== Caenorhabditis elegans ttr-25, TransThyretin-Related family domain ==

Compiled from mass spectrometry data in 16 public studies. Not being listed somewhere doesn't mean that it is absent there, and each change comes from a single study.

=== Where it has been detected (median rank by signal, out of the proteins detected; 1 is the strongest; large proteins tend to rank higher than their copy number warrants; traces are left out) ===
- adult worm  #130 of 1900 (1 study)
- dauer larva  #600 of 3100 (1 study)
- whole organism  #1600 of 4500 (4 studies, 1500 to 2700)
- whole body  #1700 of 5100 (4 studies, 1200 to 2600)
- whole animal  #2400 of 5000 (3 studies, 1700 to 2700)
- young adult  #2700 of 5400 (1 study)
- larva  #2300 of 3300 (1 study)

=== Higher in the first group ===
- adult day 10 vs adult day 1 — single whole adult Caenorhabditis elegans worms — 24× (n=10)
- adult day 5 vs adult day 1 — single whole adult Caenorhabditis elegans worms — 14× (n=11)
- UV-B (60 mJ/cm2, 6 h) vs mock treatment — whole L1 larvae of Caenorhabditis elegans (wild type N2) — 1.5× (n=5)
- UV-B (60 mJ/cm2, 6 h) vs mock treatment — whole L1 larvae of Caenorhabditis elegans lin-52(n771) mutants — 1.6× (n=5)
- day 6 vs day 0, wild type — insoluble protein aggregates from Caenorhabditis elegans — quantified only in wt D6 (n=3)
- day 5 vs day 1 of adulthood, wild type — whole adult C. elegans worms — 2× (n=4)
- day 15 vs day 1 of adulthood, wild type — whole adult C. elegans worms — 2.3× (n=4)
- daf-2(e1370) vs wild type, both at day 15 of adulthood — whole adult C. elegans worms — 2.8× (n=4)
- adult day 12 vs adult day 2, both control RNAi — whole adult Caenorhabditis elegans worms fed E. coli HT115 — 3.1× (n=5)

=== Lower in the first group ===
- mobility class C vs mobility class A — single whole aged Caenorhabditis elegans worms — 7.7× (n=10)
- mobility class C vs mobility class B — single whole aged Caenorhabditis elegans worms — 6.8× (n=10)
- L3 larvae (exiting dauer) vs dauer larvae — whole daf-2(e1370) mutant Caenorhabditis elegans larvae — 31× (n=3)
- ufd-3 mutant vs wild type — whole Caenorhabditis elegans worms — 1.9× (n=3)